Small molecules in galea homogenate supernatant from mice 3 days after S. aureus craniotomy infection

Here a skull bone flap is incubated with Staphylococcus aureus USA300 and reimplanted, which models a craniotomy infection that develops a biofilm on bone. The galea, the fibrous layer of the scalp lying over the skull, is where much of the inflammatory response to this infection collects. Galea tissue was homogenized and cleared of cells, and the supernatant was extracted in methanol for untargeted hydrophilic-interaction LC-MS in negative ion mode.

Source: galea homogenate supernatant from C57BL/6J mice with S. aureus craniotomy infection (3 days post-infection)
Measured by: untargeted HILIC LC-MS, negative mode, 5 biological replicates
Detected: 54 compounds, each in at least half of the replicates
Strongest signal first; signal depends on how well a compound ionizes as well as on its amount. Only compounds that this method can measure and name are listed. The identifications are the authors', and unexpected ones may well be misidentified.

Lactic acid; Sorbitol; Hippuric acid; Galactose; Allantoin; Arachidonic acid; Taurine; Malic acid; AMP; Succinic acid; Xanthine; p-Cresol sulfate; Glutamine; Docosahexaenoic acid; Benzoic acid; Palmitelaidic acid; Serine; Threonine; Erythritol; Glycine; Homovanillic acid; Guaiacol sulfate; 5-Methoxyindoleacetic acid; Asparagine; Threonic acid; Eicosapentaenoic acid; Proline; Phenylalanine; Thymidine; Glucoheptitol.
Thymine; O-Phosphoserine; Pentadecanoic acid; N-Acetylhistidine; Homoarginine; Anserine; Myristoleic acid; Deoxyuridine; Decanoic acid; Phosphodimethylethanolamine; Methionine; Maleic acid; Galacturonic acid; gamma-Glu-Gln; Levulinic acid; Aconitic acid; Isovaleric acid; Glutaric acid; 12-HHT; Heptanoic acid; 3-Hydroxyoctanoic acid; LPE 20:4; CDP-choline; Fructosylglycine.

Lactic acid dominates the list, as expected for an inflamed, infected site where glycolysis is high. Hippuric acid and p-cresol sulfate are gut-microbial metabolites that reach tissue through the blood. The sugar and sugar-alcohol assignments (sorbitol, galactose) may also cover other isomers with the same mass.